SCO5465 Pyrroline-5-carboxylate reductase catalytic N-terminal domain-containing protein, Streptomyces coelicolor

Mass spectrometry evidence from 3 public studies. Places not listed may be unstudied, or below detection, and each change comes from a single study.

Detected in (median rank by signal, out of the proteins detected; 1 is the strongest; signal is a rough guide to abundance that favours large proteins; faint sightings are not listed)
* cultured cells — no. 490 of 2000 (3 studies, 130 to 1100)

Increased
* Streptomyces coelicolor A3(2) scbA deletion strains grown on solid 79NG medium | atrA overexpression vs empty vector, both in scbA deletion strain, 27 h | 2.9× (n=3)

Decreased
* Streptomyces coelicolor colonies grown on SFM agar | strain 2H1I vs wild type | 1.8× (n=3)
* Streptomyces coelicolor colonies grown on SFM agar | strain 9H1A vs wild type | 1.8× (n=3)